== COL1A1 (Collagen alpha-1(I) chain), Homo sapiens [P02452] (entries 1 to 226 of 906) ==

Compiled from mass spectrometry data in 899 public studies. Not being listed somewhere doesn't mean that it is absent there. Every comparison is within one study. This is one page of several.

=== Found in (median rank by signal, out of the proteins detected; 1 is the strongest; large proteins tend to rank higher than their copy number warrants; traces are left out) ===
3D bone model; rank 1 of 3300 (1 study)
small airway; rank 1 of 2600 (1 study)
fibroblastic foci; rank 1 of 2000 (2 studies)
skull; rank 2 of 4200 (2 studies)
breast lobules; rank 1 of 900 (1 study)
thoracic aorta; rank 3 of 6800 (1 study)
pancreatic stroma; rank 2 of 2000 (1 study)
skull bone marrow; rank 3 of 4300 (1 study)
cardiac organoids; rank 3 of 3900 (1 study)
vertebral bone; rank 1 of 360 (1 study)
mature scar; rank 2 of 1400 (1 study)
alveoli; rank 2 of 1400 (1 study)
tonsil; rank 5 of 5000 (1 study)
exocrine pancreas parenchyma; rank 4 of 2500 (1 study)
mesangial cells; rank 7 of 6800 (1 study)
tooth dentine; rank 1 of 120 (1 study)
intracranial artery; rank 2 of 420 (1 study)
epithelium overlying fibroblastic foci; rank 5 of 2500 (1 study)
ovarian carcinoma; rank 7 of 4400 (1 study)
tumor; rank 10 of 6200 (1 study)
metastatic pancreatic ductal adenocarcinoma tumor; rank 11 of 7000 (1 study)
olfactory bulb; rank 8 of 3300 (1 study)
olfactory mucosa; rank 8 of 3300 (1 study)
dermis; rank 6 of 1800 (2 studies, 1 to 11)
honeycomb cyst airway; rank 10 of 3500 (1 study)
choroid plexus organoids; rank 14 of 6300 (1 study)
skin; rank 8 of 2000 (13 studies, middle half 4 to 23)
melanoma; rank 14 of 6100 (2 studies, 13 to 15)
dentin; rank 2 of 120 (1 study)
intervertebral disc; rank 2 of 110 (1 study)
HFFF2 cells; rank 16 of 6700 (1 study)
pancreatic neuroendocrine neoplasm; rank 17 of 7000 (1 study)
oral squamous cell carcinoma; rank 14 of 4600 (1 study)
peritoneum; rank 4 of 320 (1 study)
spleen; rank 13 of 3200 (1 study)
1BR3-hTERT cells; rank 20 of 7400 (1 study)
palmar fascia; rank 3 of 160 (1 study)
midbrain organoids; rank 21 of 6300 (1 study)
lung alveoli; rank 11 of 1700 (1 study)
melanoma tumor; rank 16 of 2700 (1 study)
mammary gland; rank 10 of 950 (1 study)
Burkitt lymphoma tumor; rank 24 of 4900 (1 study)
bone marrow mesenchymal stromal cells; rank 24 of 4800 (2 studies, 13 to 35)
right atrial appendage; rank 22 of 3900 (1 study)
synovial membrane; rank 33 of 7000 (1 study)
adipose-derived stem cells; rank 22 of 3100 (1 study)
fibroblasts (Homo sapiens with Murine respirovirus); rank 35 of 7300 (1 study)
iPSC-derived skeletal muscle cells; rank 14 of 1200 (1 study)
pancreatic tumor stroma; rank 18 of 1900 (1 study)
thyroid gland; rank 26 of 4000 (3 studies, 4 to 40)
breast tumor; rank 24 of 3100 (8 studies, middle half 15 to 36)
medulloblastoma; rank 38 of 7700 (2 studies, 31 to 45)
trigeminal ganglion; rank 21 of 2300 (1 study)
pancreatic tumor; rank 32 of 5100 (4 studies, 12 to 46)
exocrine pancreas; rank 38 of 6700 (1 study)
head and neck squamous cell carcinoma tumor; rank 45 of 9200 (1 study)
bone marrow-derived mesenchymal stromal cells; rank 12 of 650 (1 study)
SGBS preadipocytes; rank 24 of 2600 (1 study)
bone marrow mesenchymal progenitor cells; rank 29 of 3500 (1 study)
breast; rank 24 of 2300 (6 studies, 1 to 220)
nasal mucosa; rank 26 of 2400 (2 studies, 13 to 38)
gingiva; rank 20 of 1400 (1 study)
colorectal adenoma; rank 39 of 5200 (2 studies, 17 to 61)
medulloblastoma tumor; rank 52 of 8300 (1 study)
cardiac microtissue; rank 34 of 3300 (1 study)
aortic smooth muscle cells; rank 43 of 5300 (1 study)
vertebra bone marrow; rank 45 of 5400 (1 study)
subcutaneous adipose tissue; rank 39 of 3900 (3 studies, 27 to 64)
Tig120 fibroblasts; rank 37 of 3500 (1 study)
bone marrow stromal stem cells; rank 39 of 3700 (1 study)
outer annulus fibrosus; rank 25 of 1500 (1 study)
lentoid bodies; rank 61 of 8700 (1 study)
amniotic fluid cells; rank 29 of 1800 (3 studies, 15 to 1000)
hepatic stellate cells; rank 59 of 6400 (1 study)
heart; rank 44 of 3500 (4 studies, 6 to 67)
fibroblasts; rank 56 of 5700 (6 studies, 14 to 160)
liver metastasis; rank 64 of 7000 (1 study)
pelvis bone marrow; rank 59 of 5500 (1 study)
muscle-tendon tissue; rank 44 of 3000 (1 study)
mesenchymal stem cells; rank 56 of 4800 (4 studies, 34 to 810)
MRC-5 cells (Homo sapiens with Simian adenovirus Y25 with Severe acute respiratory syndrome coronavirus 2); rank 63 of 5900 (1 study)
cortex-derived Silk-Ovarioids; rank 20 of 580 (1 study)
cytotrophoblast progenitor cells; rank 47 of 2900 (1 study)
femoral artery; rank 53 of 3600 (1 study)
urinary bladder; rank 52 of 3100 (2 studies, 39 to 64)
temporal artery; rank 61 of 4200 (1 study)
HFFF-TERT fibroblasts; rank 79 of 6900 (2 studies, 12 to 150)
Hs 578T cells; rank 74 of 5600 (2 studies, 61 to 88)
myoblasts (Homo sapiens with Zika virus); rank 57 of 3300 (1 study)
medulla-derived Silk-Ovarioids; rank 24 of 580 (1 study)
hTERT-BJ-5ta fibroblasts; rank 49 of 2300 (1 study)
high-grade glioma; rank 72 of 4600 (1 study)
ovarian tumor; rank 93 of 7300 (3 studies, 55 to 390)
dental calculus (microbial community with Homo sapiens); rank 10 of 74 (2 studies, 2 to 17)
visceral adipose tissue; rank 55 of 2400 (2 studies, 45 to 65)
abdominal aorta; rank 28 of 600 (1 study)
BJ-5ta cells; rank 92 of 6400 (1 study)
coronary artery smooth muscle cells; rank 69 of 3600 (2 studies, 62 to 76)
Hs68 cells; rank 39 of 1200 (1 study)
dental pulp stem cells; rank 76 of 4400 (1 study)
oral squamous cell carcinoma tissue; rank 48 of 1700 (1 study)
kidney tubular epithelial cells; rank 110 of 9200 (1 study)
sural nerve; rank 36 of 920 (1 study)
inner annulus fibrosus; rank 37 of 970 (1 study)
dermal fibroblasts; rank 88 of 5300 (10 studies, middle half 47 to 120)
skin fibroblasts; rank 76 of 3900 (10 studies, middle half 61 to 130)
embryoid bodies; rank 86 of 4700 (1 study)
pancreatic β-like cell spheroids; rank 62 of 2400 (1 study)
chorionic villus; rank 34 of 680 (1 study)
jaw bone; rank 18 of 190 (1 study)
alveolar type 2 epithelial cells; rank 69 of 2600 (1 study)
Huh7 xenograft tumor (Homo sapiens with Mus musculus); rank 90 of 4400 (1 study)
gingival fibroblasts (Homo sapiens with Human alphaherpesvirus 1); rank 100 of 5200 (1 study)
NCH82 cells; rank 72 of 2600 (1 study)
gastric tumor stroma; rank 56 of 1500 (1 study)
dental pulp; rank 43 of 870 (1 study)
aortic valve; rank 92 of 3800 (1 study)
decidua; rank 65 of 1900 (1 study)
sonicate fluid; rank 66 of 1900 (2 studies, 33 to 98)
lung airway cells; rank 61 of 1500 (1 study)
terminal ileum; rank 62 of 1500 (1 study)
uterosacral ligament; rank 47 of 870 (1 study)
vertebral bone marrow; rank 44 of 760 (1 study)
ERα-CALUX cells; rank 110 of 4700 (1 study)
iPSC-derived astrocytes (Homo sapiens with JC polyomavirus); rank 140 of 7600 (1 study)
placenta barrier model; rank 140 of 7000 (1 study)
colon goblet cells; rank 140 of 6800 (1 study)
placental villi; rank 97 of 3200 (1 study)
bone marrow stromal cells; rank 91 of 2800 (2 studies, 45 to 140)
peripheral nerve; rank 37 of 450 (1 study)
MRC-5 cells; rank 100 of 3500 (3 studies, 100 to 800)
ovary; rank 110 of 3600 (2 studies, 7 to 210)
proximal colon; rank 70 of 1600 (1 study)
astrocytes (Homo sapiens with Human immunodeficiency virus 1 with Severe acute respiratory syndrome coronavirus 2); rank 130 of 5600 (1 study)
skin dermal-epidermal junction; rank 55 of 920 (1 study)
annulus fibrosus; rank 19 of 100 (1 study)
WI-38 cells; rank 96 of 2500 (1 study)
colon; rank 100 of 2700 (11 studies, middle half 68 to 210)
lymph; rank 31 of 250 (1 study)
coronary artery; rank 58 of 880 (1 study)
foreskin fibroblasts; rank 110 of 3000 (3 studies, 7 to 530)
HFE145 cells; rank 96 of 2400 (1 study)
colon submucosa/wall; rank 110 of 3000 (1 study)
arterial media; rank 51 of 670 (1 study)
testicular peritubular cells; rank 100 of 2600 (2 studies, 84 to 120)
skeletal muscle myotubes; rank 120 of 3400 (2 studies, 40 to 200)
intestine; rank 96 of 2200 (1 study)
astrocytes (Homo sapiens with Severe acute respiratory syndrome coronavirus 2); rank 160 of 5600 (1 study)
cardiac fibroblasts; rank 120 of 3200 (2 studies, 61 to 180)
distal colon; rank 89 of 1600 (1 study)
dental calculus; rank 14 of 38 (4 studies, 4 to 22)
pancreatic stellate cells; rank 73 of 1000 (1 study)
pleura; rank 170 of 5500 (1 study)
pancreatic tumor epithelium; rank 130 of 3200 (1 study)
NP/inner annulus fibrosus; rank 74 of 990 (1 study)
pancreatic islets; rank 180 of 5800 (2 studies, 46 to 320)
HPNE cells; rank 130 of 2600 (2 studies, 120 to 130)
CHP-212 cells; rank 110 of 1900 (1 study)
mitral valve; rank 110 of 1900 (2 studies, 58 to 160)
kidney tubulointerstitium; rank 210 of 6800 (1 study)
placental villi (Homo sapiens with Zika virus); rank 140 of 3200 (1 study)
meibomian gland carcinoma cells; rank 160 of 3800 (1 study)
pelvis; rank 190 of 5400 (1 study)
esophageal epithelium; rank 130 of 2500 (1 study)
amnion; rank 120 of 2100 (1 study)
prostate; rank 130 of 2500 (5 studies, 55 to 1100)
liver spheroids; rank 210 of 5900 (1 study)
umbilical artery; rank 64 of 500 (1 study)
lung; rank 160 of 3100 (11 studies, middle half 26 to 460)
HFFF-TERT fibroblasts (Homo sapiens with Vaccinia virus); rank 240 of 6900 (2 studies, 38 to 440)
articular cartilage superficial zone; rank 32 of 120 (1 study)
kidney tubules; rank 210 of 5000 (1 study)
type 2 skeletal muscle fibers; rank 130 of 1900 (1 study)
tubulointerstitium; rank 110 of 1300 (1 study)
HFF-1 cells (Homo sapiens with Monkeypox virus); rank 160 of 3000 (1 study)
vertebra; rank 240 of 5700 (1 study)
valve interstitial cells; rank 280 of 7600 (1 study)
interventricular septum; rank 240 of 5400 (1 study)
proximal tubular epithelial cells; rank 260 of 6400 (1 study)
articular chondrocytes; rank 210 of 4000 (2 studies, 96 to 320)
SK-N-SH cells (Homo sapiens with Severe acute respiratory syndrome coronavirus 2); rank 220 of 4600 (1 study)
synovial fibroblasts; rank 210 of 4100 (2 studies, 78 to 350)
dermal interstitial fluid; rank 120 of 1300 (1 study)
TIG-3 cells; rank 270 of 6700 (1 study)
HLE-B3 cells; rank 230 of 4600 (1 study)
myocardium; rank 180 of 2800 (1 study)
iPSC-derived podocytes; rank 200 of 3400 (1 study)
meninges; rank 180 of 2800 (2 studies, 2 to 360)
colorectal tumor; rank 220 of 4000 (5 studies, 10 to 1200)
KGN cells; rank 220 of 4100 (3 studies, 160 to 380)
IMR-90 cells; rank 300 of 7500 (1 study)
gastric tumor tissue immune cells; rank 150 of 1600 (1 study)
craniopharyngioma; rank 220 of 3600 (1 study)
SK-N-SH cells; rank 210 of 3300 (1 study)
liver endothelial cells; rank 350 of 8400 (1 study)
olfactory neuroepithelial cells; rank 210 of 2900 (1 study)
SaOS-2 cells; rank 280 of 5400 (2 studies, 180 to 390)
articular cartilage; rank 100 of 630 (3 studies, 15 to 110)
DKFZ-BT40 cells; rank 300 of 5600 (1 study)
bone marrow mesenchymal stem cells; rank 220 of 2900 (2 studies, 60 to 370)
testis; rank 260 of 3900 (2 studies, 30 to 490)
nucleus pulposus; rank 120 of 830 (1 study)
HFF-1 cells; rank 290 of 4700 (4 studies, 36 to 1400)
type 1 skeletal muscle fibers; rank 190 of 1900 (1 study)
kidney organoids; rank 270 of 3800 (2 studies, 35 to 510)
glioblastoma; rank 230 of 2700 (6 studies, 59 to 630)
chorionic villi; rank 150 of 1100 (2 studies, 45 to 250)
HFF cells infected with parasites (Toxoplasma gondii with Homo sapiens); rank 280 of 4000 (1 study)
infrarenal aorta; rank 220 of 2300 (1 study)
cartilage chondrocytes; rank 250 of 3100 (1 study)
metastatic tumor; rank 210 of 2100 (1 study)
glomeruli; rank 280 of 3800 (2 studies, 200 to 360)
cancer-associated fibroblasts; rank 370 of 6700 (2 studies, 16 to 730)
iPSC-derived myoblasts; rank 360 of 5700 (1 study)
ileum; rank 290 of 3500 (1 study)
3D intestinal model; rank 160 of 1100 (1 study)
HMC3 cells; rank 440 of 8100 (2 studies, 97 to 790)
lung adenocarcinoma; rank 340 of 4800 (2 studies, 120 to 570)
esophagus; rank 340 of 4600 (4 studies, 29 to 1500)
astrocytes; rank 320 of 4000 (3 studies, 110 to 940)
soleus muscle; rank 340 of 4700 (2 studies, 220 to 470)
stem cell-derived cardiomyocyte aggregates; rank 320 of 4000 (1 study)
synovial fluid; rank 89 of 310 (1 study)
thrombus; rank 240 of 2300 (1 study)
bile; rank 230 of 2000 (2 studies, 160 to 300)
kidney; rank 270 of 2800 (8 studies, middle half 110 to 570)